**4-aminobutyrate aminotransferase (ABAT) in Macaca mulatta**

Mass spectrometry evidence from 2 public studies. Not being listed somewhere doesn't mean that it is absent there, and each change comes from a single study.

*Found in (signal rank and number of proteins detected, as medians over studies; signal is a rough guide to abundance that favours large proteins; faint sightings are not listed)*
hypothalamus [no. 160 of 6100 (1 study)]
supramarginal gyrus [no. 270 of 6200 (1 study)]
superior temporal gyrus [no. 270 of 6000 (1 study)]
liver [no. 280 of 4900 (1 study)]
frontal pole [no. 320 of 6000 (1 study)]
kidney [no. 380 of 5900 (1 study)]
primary visual cortex [no. 180 of 1200 (1 study)]
hippocampus [no. 430 of 5800 (1 study)]
entorhinal cortex [no. 220 of 1300 (1 study)]
pituitary gland [no. 650 of 7200 (1 study)]
dorsolateral prefrontal cortex [no. 260 of 1100 (1 study)]
pancreas [no. 1400 of 5300 (1 study)]
adrenal gland [no. 2100 of 7100 (1 study)]
duodenum [no. 2600 of 5900 (1 study)]
fallopian tube [no. 2700 of 6400 (1 study)]
spleen [no. 3200 of 6400 (1 study)]
carotid artery [no. 2700 of 4500 (1 study)]
aortic arch [no. 2900 of 4800 (1 study)]
ileocecum [no. 3000 of 5300 (1 study)]
thyroid gland [no. 3100 of 5000 (1 study)]
uterus [no. 3100 of 4800 (1 study)]
stomach [no. 3600 of 6600 (1 study)]
thymus [no. 4500 of 6800 (1 study)]